## ECT1 Ethanolamine-phosphate cytidylyltransferase in Saccharomyces cerevisiae

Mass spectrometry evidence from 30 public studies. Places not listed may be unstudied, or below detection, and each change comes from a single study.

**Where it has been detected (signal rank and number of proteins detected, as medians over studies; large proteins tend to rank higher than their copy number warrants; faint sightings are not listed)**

cultured cells	no. 2000 of 3800 (29 studies, middle half 1500 to 2300)

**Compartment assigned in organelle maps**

cytosol	yeast cells

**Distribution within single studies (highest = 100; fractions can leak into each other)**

fractions of cultured cells: cytosol 100, 3,000 g pellet 13, 6,000 g pellet 10, 24,000 g pellet 9, down to 12,000 g pellet 9

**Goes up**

Saccharomyces cerevisiae cells; 2 h recovery vs YPE growth, wild type: 1.6× (n=3)
clarified lysate of Saccharomyces cerevisiae BY4742 cells from log-phase culture; desiccated and rehydrated soluble fraction vs total lysate: 1.7× (n=3)

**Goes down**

wild-type Saccharomyces cerevisiae cells grown in SCD medium; tunicamycin (4 h) vs untreated: 1.6× (n=4)
soluble fraction of Saccharomyces cerevisiae cultures; 46 °C for 30 min vs 25 °C: 3.2× (n=3)
Saccharomyces cerevisiae cells; ethanol vs glucose as carbon source, wild type: 2.7× (n=4)